**Proteins in extracellular vesicles released by Theileria annulata-infected bovine BL20 lymphosarcoma cells [1-201 of 806]**

Theileria annulata is a tick-borne protozoan that lives inside bovine leukocytes and drives them into a cancer-like state of uncontrolled growth and spread, causing tropical theileriosis. Here a bovine lymphosarcoma cell line (BL20) was infected in the laboratory with T. annulata. The infected cells were cultured briefly in medium with vesicle-depleted fetal calf serum, and extracellular vesicles were pelleted from the culture supernatant by sequential ultracentrifugation. The vesicle protein was then identified by tandem mass spectrometry against bovine and T. annulata sequences.

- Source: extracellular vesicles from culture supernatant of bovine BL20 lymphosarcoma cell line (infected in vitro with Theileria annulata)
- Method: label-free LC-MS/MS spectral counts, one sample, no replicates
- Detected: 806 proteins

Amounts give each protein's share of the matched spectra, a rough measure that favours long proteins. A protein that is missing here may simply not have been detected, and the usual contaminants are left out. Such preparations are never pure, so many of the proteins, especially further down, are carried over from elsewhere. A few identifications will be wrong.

| Rank | Gene | Protein name | Share (%) | Annotated in |
| --- | --- | --- | --- | --- |
| 1 | ACTB | Actin, cytoplasmic 1 | 1.1 | cytoplasm and cytoskeleton |
| 2 | HSP90AB1 | Heat shock protein HSP 90-beta | 0.91 | cytoplasm and melanosome |
| 3 | ANXA6 | Annexin A6 | 0.87 | cytoplasm and melanosome |
| 4 | HSPA8 | Heat shock cognate 71 kDa protein | 0.81 | cytoplasm and melanosome |
| 5 | MYH9 | Myosin-9 | 0.7 |  |
| 6 | ENO1 | Alpha-enolase | 0.65 | cytoplasm and cell membrane |
| 7 | LCP1 | Lymphocyte cytosolic protein 1 | 0.64 |  |
| 8 | TFRC | Transferrin receptor protein 1 | 0.63 |  |
| 9 | CLTC | Clathrin heavy chain 1 | 0.61 | cytoplasmic vesicle membrane and membrane |
| 10 | PKM2 | Pyruvate kinase | 0.59 |  |
| 11 | TUBB5 | Tubulin beta-5 chain | 0.56 | cytoplasm and cytoskeleton |
| 12 | DYNC1H1 | Cytoplasmic dynein 1 heavy chain 1 | 0.56 |  |
| 13 | EEF2 | Elongation factor 2 | 0.54 | cytoplasm and nucleus |
| 14 | IQGAP1 | Ras GTPase-activating-like protein IQGAP1 | 0.54 |  |
| 15 | ACTN4 | Alpha-actinin-4 | 0.53 | nucleus and cytoplasm |
| 16 | HD6 | MHC class 1 | 0.53 |  |
| 17 | ATP1A1 | Sodium/potassium-transporting ATPase subunit alpha-1 | 0.52 | cell membrane and basolateral cell membrane |
| 18 | AHNAK | AHNAK nucleoprotein | 0.5 |  |
| 19 | PTPRC | Receptor-type tyrosine-protein phosphatase C | 0.48 |  |
| 20 | GSN | Gelsolin | 0.47 | cytoplasm and cytoskeleton |
| 21 | EEF1A1 | Elongation factor 1-alpha 1 | 0.46 | cytoplasm and nucleus |
| 22 | MSN | Moesin | 0.42 | cell membrane and cytoplasm |
| 23 | FLNA | Filamin A | 0.41 |  |
| 24 | EPB41L2 | Protein 4.1 | 0.4 |  |
| 25 | FASN | Fatty acid synthase | 0.4 | cytoplasm and melanosome |
| 26 | P81947 | Tubulin alpha-1B chain | 0.39 | cytoplasm and cytoskeleton |
| 27 | VCP | Transitional endoplasmic reticulum ATPase | 0.39 | cytoplasm and cytosol |
| 28 | PDCD6IP | Programmed cell death 6-interacting protein | 0.38 |  |
| 29 | GAPDH | Glyceraldehyde-3-phosphate dehydrogenase | 0.38 | cytoplasm and cytosol |
| 30 | HD7 | MHC class 1 | 0.36 |  |
| 31 | CCT8 | T-complex protein 1 subunit theta | 0.36 | cytoplasm and cytoskeleton |
| 32 | A0A3Q1M032 | Ig mu chain C region | 0.36 |  |
| 33 | IQGAP2 | IQ motif containing GTPase activating protein 2 | 0.36 |  |
| 34 | TLN1 | Talin 1 | 0.36 |  |
| 35 | TPP2 | Tripeptidyl-peptidase 2 | 0.36 | cytoplasm and nucleus |
| 36 | ACSL4 | long-chain-fatty-acid--CoA ligase | 0.35 |  |
| 37 | PHGDH | D-3-phosphoglycerate dehydrogenase | 0.33 |  |
| 38 | PGK1 | Phosphoglycerate kinase 1 | 0.33 | cytoplasm and cytosol |
| 39 | SPTAN1 | Spectrin alpha chain, non-erythrocytic 1 | 0.33 |  |
| 40 | SLC1A5 | Neutral amino acid transporter B(0) | 0.31 | cell membrane and melanosome |
| 41 | ITGA5 | Integrin alpha-5 | 0.31 | cell membrane and cell junction |
| 42 | UBC | Polyubiquitin-C | 0.31 | cytoplasm and nucleus |
| 43 | CCT2 | T-complex protein 1 subunit beta | 0.31 | cytoplasm |
| 44 | ATP2B1 | Calcium-transporting ATPase | 0.31 |  |
| 45 | LDHA | L-lactate dehydrogenase A chain | 0.3 | cytoplasm |
| 46 | MFGE8 | Lactadherin | 0.3 | membrane and secreted |
| 47 | ALDOA | Fructose-bisphosphate aldolase | 0.3 |  |
| 48 | SLC3A2 | SLC3A2 protein | 0.3 |  |
| 49 | CCT7 | T-complex protein 1 subunit eta | 0.3 | cytoplasm |
| 50 | HSP90AA1 | Heat shock protein HSP 90-alpha | 0.3 | nucleus and cytoplasm |
| 51 | TCP1 | T-complex protein 1 subunit alpha | 0.3 | cytoplasm and cytosol |
| 52 | CORO1A | Coronin-1A | 0.29 | cytoplasm and cytoskeleton |
| 53 | C4 | Complement C4 | 0.28 | secreted and cell surface |
| 54 | IGF2R | Cation-independent mannose-6-phosphate receptor | 0.28 | Golgi and endosome membrane |
| 55 | ARHGDIB | Rho GDP-dissociation inhibitor 2 | 0.27 | cytoplasm and cytosol |
| 56 | HD1 | MHC class 1 | 0.27 |  |
| 57 | CFL1 | Cofilin-1 | 0.27 | nucleus and cytoplasm |
| 58 | THBS1 | Thrombospondin-1 | 0.27 | secreted and cell surface |
| 59 | TPI1 | Triosephosphate isomerase | 0.27 | cytoplasm |
| 60 | PFN1 | Profilin-1 | 0.27 | cytoplasm and cytoskeleton |
| 61 | ITGB1 | Integrin beta-1 | 0.27 | cell membrane and cell projection |
| 62 | CCT3 | T-complex protein 1 subunit gamma | 0.25 | cytoplasm |
| 63 | MTHFD1 | C-1-tetrahydrofolate synthase, cytoplasmic | 0.25 |  |
| 64 | HSPA4 | Heat shock 70 kDa protein 4 | 0.25 |  |
| 65 | ATIC | Bifunctional purine biosynthesis protein ATIC | 0.25 | cytoplasm and cytosol |
| 66 | GNAI2 | Guanine nucleotide-binding protein G(i) subunit alpha-2 | 0.24 |  |
| 67 | HSPA1B | Heat shock 70 kDa protein 1B | 0.24 | cytoplasm and cytoskeleton |
| 68 | PGAM1 | Phosphoglycerate mutase 1 | 0.24 |  |
| 69 | APOE | Apolipoprotein E | 0.24 | secreted and extracellular space |
| 70 | CCT5 | T-complex protein 1 subunit epsilon | 0.24 |  |
| 71 | ACLY | ATP-citrate synthase | 0.24 | cytoplasm and cytosol |
| 72 | PRDX1 | Peroxiredoxin-1 | 0.23 | cytoplasm |
| 73 | LNPEP | Leucyl-cystinyl aminopeptidase | 0.23 |  |
| 74 | UBA1 | Ubiquitin-like modifier-activating enzyme 1 | 0.23 | cytoplasm and mitochondrion |
| 75 | LMNB1 | Lamin-B1 | 0.23 |  |
| 76 | GDI2 | Rab GDP dissociation inhibitor beta | 0.23 | cytoplasm and membrane |
| 77 | CCT6A | T-complex protein 1 subunit zeta | 0.22 | cytoplasm |
| 78 | LOC112444847 | Interferon-induced transmembrane protein 1 | 0.22 |  |
| 79 | SLC4A1 | Anion exchange protein | 0.22 |  |
| 80 | HNRNPK | Heterogeneous nuclear ribonucleoprotein K | 0.22 | cytoplasm and nucleus |
| 81 | CCT4 | T-complex protein 1 subunit delta | 0.22 | cytoplasm and melanosome |
| 82 | SPTBN1 | Spectrin beta chain | 0.22 |  |
| 83 | A1BG | Alpha-1B-glycoprotein | 0.22 | secreted |
| 84 | LRG1 | Leucine rich alpha-2-glycoprotein 1 | 0.22 |  |
| 85 | STIP1 | Stress-induced-phosphoprotein 1 | 0.22 | cytoplasm and nucleus |
| 86 | EHD1 | EH domain-containing protein 1 | 0.22 | recycling endosome membrane and early endosome membrane |
| 87 | MCAM | Cell surface glycoprotein MUC18 | 0.21 |  |
| 88 | GNB2 | Guanine nucleotide-binding protein G(I)/G(S)/G(T) subunit beta-2 | 0.21 | cytoplasm and perinuclear region |
| 89 | YWHAE | 14-3-3 protein epsilon | 0.21 | nucleus and cytoplasm |
| 90 | RACK1 | Small ribosomal subunit protein RACK1 | 0.21 | cell membrane and cytoplasm |
| 91 | ITGA6 | Integrin alpha-6 | 0.21 |  |
| 92 | EIF4A1 | Eukaryotic initiation factor 4A-I | 0.21 | cytoplasm and perinuclear region |
| 93 | PYGL | Glycogen phosphorylase, liver form | 0.21 | cytoplasm and cytosol |
| 94 | SERPINF1 | Pigment epithelium-derived factor | 0.21 | secreted and melanosome |
| 95 | FMNL1 | Formin like 1 | 0.19 |  |
| 96 | RHOA | Transforming protein RhoA | 0.19 | cell membrane and cytoplasm |
| 97 | RAP1A | Ras-related protein Rap-1A | 0.19 | cell membrane and cytoplasm |
| 98 | P62803 | Histone H4 | 0.19 | nucleus and chromosome |
| 99 | RAB7A | Ras-related protein Rab-7a | 0.19 | cytoplasmic vesicle and phagosome membrane |
| 100 | HNRNPA1 | Heterogeneous nuclear ribonucleoprotein A1 | 0.19 | nucleus and cytoplasm |
| 101 | HSPH1 | Heat shock protein 105 kDa | 0.19 | cytoplasm |
| 102 | ABCB1 | ATP binding cassette subfamily B member 1 | 0.19 |  |
| 103 | EEF1G | Elongation factor 1-gamma | 0.19 |  |
| 104 | ICAM1 | Intercellular adhesion molecule 1 | 0.19 | membrane |
| 105 | EZR | Ezrin | 0.19 | apical cell membrane and cell projection |
| 106 | TARS1 | Threonine--tRNA ligase 1, cytoplasmic | 0.19 | cytoplasm |
| 107 | SDCBP | Syndecan binding protein | 0.18 |  |
| 108 | PDIA3 | Protein disulfide-isomerase A3 | 0.18 | endoplasmic reticulum and melanosome |
| 109 | MVP | Major vault protein | 0.18 | cytoplasm and nucleus |
| 110 | HLA-DRB4 | Major histocompatibility complex, class II, DR beta 4 | 0.18 |  |
| 111 | PRDX6 | Peroxiredoxin-6 | 0.18 | cytoplasm and lysosome |
| 112 | AHCY | Adenosylhomocysteinase | 0.18 | cytoplasm and melanosome |
| 113 | RPS3 | Small ribosomal subunit protein uS3 | 0.18 | cytoplasm and nucleus |
| 114 | AMY2A | Alpha-amylase | 0.18 |  |
| 115 | MTAP | S-methyl-5'-thioadenosine phosphorylase | 0.18 | cytoplasm and nucleus |
| 116 | P4HB | Protein disulfide-isomerase | 0.18 | endoplasmic reticulum and melanosome |
| 117 | GART | Trifunctional purine biosynthetic protein adenosine-3 | 0.18 |  |
| 118 | GSTP1 | Glutathione S-transferase P | 0.18 | cytoplasm and mitochondrion |
| 119 | IST1 | IST1 homolog | 0.18 | cytoplasmic vesicle and cytoplasm |
| 120 | EIF3A | Eukaryotic translation initiation factor 3 subunit A | 0.18 |  |
| 121 | BOLA-DRA | Major histocompatibility complex, class II, DR alpha | 0.17 |  |
| 122 | RAB14 | Ras-related protein Rab-14 | 0.17 |  |
| 123 | PNP | Purine nucleoside phosphorylase | 0.17 | cytoplasm |
| 124 | VPS4A | vesicle-fusing ATPase | 0.17 |  |
| 125 | LDHB | L-lactate dehydrogenase B chain | 0.17 | cytoplasm and mitochondrion |
| 126 | PPIA | Peptidyl-prolyl cis-trans isomerase A | 0.17 | cytoplasm and secreted |
| 127 | ORM1 | Alpha-1-acid glycoprotein | 0.17 | secreted |
| 128 | TKT | Transketolase | 0.17 |  |
| 129 | HSPA5 | Endoplasmic reticulum chaperone BiP | 0.17 | endoplasmic reticulum and melanosome |
| 130 | CANX | Calnexin | 0.17 |  |
| 131 | CAP1 | Adenylyl cyclase-associated protein 1 | 0.17 | cell membrane |
| 132 | PALS2 | Protein associated with LIN7 2, MAGUK p55 family member | 0.17 |  |
| 133 | CALM | Calmodulin | 0.17 | cytoplasm and cytoskeleton |
| 134 | NME2 | Nucleoside diphosphate kinase B | 0.17 | cytoplasm and cell projection |
| 135 | SERPINA3-1 | Serpin A3-1 | 0.17 | cytoplasmic vesicle and secretory vesicle |
| 136 | AKR1A1 | Aldo-keto reductase family 1 member A1 | 0.17 | cytoplasm and cytosol |
| 137 | SLC2A3 | Solute carrier family 2, facilitated glucose transporter member 3 | 0.16 | cell membrane and perikaryon |
| 138 | CD44 | CD44 antigen | 0.16 | cell membrane and cell projection |
| 139 | PPID | Peptidyl-prolyl cis-trans isomerase D | 0.16 | cytoplasm and nucleus |
| 140 | PA2G4 | Proliferation-associated protein 2G4 | 0.16 |  |
| 141 | EIF5A | Eukaryotic translation initiation factor 5A-1 | 0.16 | cytoplasm and nucleus |
| 142 | SYNCRIP | Synaptotagmin binding cytoplasmic RNA interacting protein | 0.16 |  |
| 143 | PGD | 6-phosphogluconate dehydrogenase, decarboxylating | 0.16 |  |
| 144 | VTA1 | Vacuolar protein sorting-associated protein VTA1 homolog | 0.16 | cytoplasm and endosome membrane |
| 145 | RHOG | Rho-related GTP-binding protein RhoG | 0.16 |  |
| 146 | AARS1 | Alanine--tRNA ligase | 0.16 |  |
| 147 | DOCK10 | Dedicator of cytokinesis 10 | 0.16 |  |
| 148 | NCL | Nucleolin | 0.16 |  |
| 149 | CDC42 | Cell division control protein 42 homolog | 0.16 | cell membrane and midbody |
| 150 | DIP2B | Disco interacting B | 0.16 |  |
| 151 | EFHD2 | EF-hand domain-containing protein D2 | 0.15 | membrane raft |
| 152 | YWHAZ | 14-3-3 protein zeta/delta | 0.15 | cytoplasm and melanosome |
| 153 | VAT1 | Synaptic vesicle membrane protein VAT-1 homolog | 0.15 |  |
| 154 | NAP1L1 | Nucleosome assembly protein 1-like 1 | 0.15 | nucleus and melanosome |
| 155 | BROX | BRO1 domain-containing protein BROX | 0.15 |  |
| 156 | RAC1 | Ras-related C3 botulinum toxin substrate 1 | 0.15 | cell membrane and melanosome |
| 157 | H2BC3 | Histone H2B | 0.15 |  |
| 158 | GNAI3 | Guanine nucleotide binding protein (G protein), alpha inhibiting activity polypeptide 3 | 0.15 |  |
| 159 | PPP1CC | Serine/threonine-protein phosphatase PP1-gamma catalytic subunit | 0.15 | cytoplasm and nucleus |
| 160 | LOC104970173 | Tropomyosin alpha-3 chain | 0.15 |  |
| 161 | KPNB1 | Importin subunit beta-1 | 0.15 |  |
| 162 | DLG1 | Disks large homolog 1 | 0.15 |  |
| 163 | PAICS | Phosphoribosylaminoimidazole carboxylase | 0.15 |  |
| 164 | ACAT2 | Acetyl-CoA acetyltransferase 2 | 0.15 |  |
| 165 | GNA13 | G protein subunit alpha 13 | 0.15 |  |
| 166 | PABPC1 | Polyadenylate-binding protein 1 | 0.15 | cytoplasm and stress granule |
| 167 | PSMD2 | 26S proteasome non-ATPase regulatory subunit 2 | 0.15 |  |
| 168 | PFAS | Phosphoribosylformylglycinamidine synthase | 0.15 |  |
| 169 | HNRNPM | Heterogeneous nuclear ribonucleoprotein M | 0.15 |  |
| 170 | RRM1 | Ribonucleoside-diphosphate reductase | 0.15 |  |
| 171 | CLU | Clusterin | 0.15 | secreted and nucleus |
| 172 | ANXA1 | Annexin A1 | 0.15 | nucleus and cytoplasm |
| 173 | SEMA4A | Semaphorin-4A | 0.15 | cell membrane |
| 174 | EIF3L | Eukaryotic translation initiation factor 3 subunit L | 0.15 | cytoplasm |
| 175 | ARPC2 | Actin-related protein 2/3 complex subunit 2 | 0.15 | cytoplasm and cytoskeleton |
| 176 | CTSD | Cathepsin D | 0.13 | lysosome and melanosome |
| 177 | BOLA-DQB | Major histocompatibility complex, class II, DQ beta | 0.13 |  |
| 178 | RPS2 | Small ribosomal subunit protein uS5 | 0.13 | cytoplasm and nucleus |
| 179 | RALB | small monomeric GTPase | 0.13 |  |
| 180 | MEP1A | Meprin A subunit | 0.13 |  |
| 181 | EEF1D | Elongation factor 1-delta | 0.13 |  |
| 182 | RARS1 | Arginine--tRNA ligase, cytoplasmic | 0.13 | cytoplasm and cytosol |
| 183 | DARS1 | Aspartate--tRNA ligase, cytoplasmic | 0.13 | cytoplasm |
| 184 | ANXA11 | Annexin A11 | 0.13 | cytoplasm and melanosome |
| 185 | LOC515333 | Multidrug resistance-associated protein 4 | 0.13 |  |
| 186 | PLXNB2 | Plexin-B2 | 0.13 |  |
| 187 | ABCC1 | Multidrug resistance-associated protein 1 | 0.13 | cell membrane and basolateral cell membrane |
| 188 | RPL3 | Large ribosomal subunit protein uL3 | 0.13 | nucleus and nucleolus |
| 189 | NAPA | Alpha-soluble NSF attachment protein | 0.13 | cell membrane |
| 190 | MYO1C | Unconventional myosin-Ic | 0.13 | cytoplasm and nucleus |
| 191 | PGM1 | Phosphoglucomutase-1 | 0.13 | cytoplasm |
| 192 | ACTR3 | Actin-related protein 3 | 0.13 | cytoplasm and cytoskeleton |
| 193 | CAPZA1 | F-actin-capping protein subunit alpha-1 | 0.13 | cytoplasm and cytoskeleton |
| 194 | PRKCB | Protein kinase C beta type | 0.13 | cytoplasm and nucleus |
| 195 | CD276 | CD276 antigen | 0.13 |  |
| 196 | PPA1 | Inorganic pyrophosphatase | 0.13 | cytoplasm |
| 197 | MDH1 | Malate dehydrogenase, cytoplasmic | 0.13 | cytoplasm and cytosol |
| 198 | PCBP1 | Poly(rC)-binding protein 1 | 0.13 | nucleus and cytoplasm |
| 199 | HNRNPF | Heterogeneous nuclear ribonucleoprotein F | 0.13 | nucleus and nucleoplasm |
| 200 | ATP1B3 | Sodium/potassium-transporting ATPase subunit beta-3 | 0.13 | apical cell membrane and basolateral cell membrane |
| 201 | RAB10 | small monomeric GTPase | 0.13 |  |

Classic exosome cargo is present, including the ESCRT-associated protein PDCD6IP (Alix), transferrin receptor, lactadherin (MFGE8), the tetraspanin CD82, annexin A6 and the HSP90/HSC70 chaperones, alongside leukocyte surface proteins such as CD45 (PTPRC), MHC class I and the lymphocyte actin-bundler LCP1. The two most abundant entries, pregnancy zone protein and complement C3, are serum proteins and outrank every exosome marker, so the preparation is not pure vesicle material. Values are percentage shares of total spectra, not absolute amounts. No Theileria proteins were detected in this list, so the vesicle proteins appear to be host-derived. Because the culture medium contained bovine serum, plasma proteins such as complement components or immunoglobulin fragments cannot be cleanly separated from host-cell material by sequence.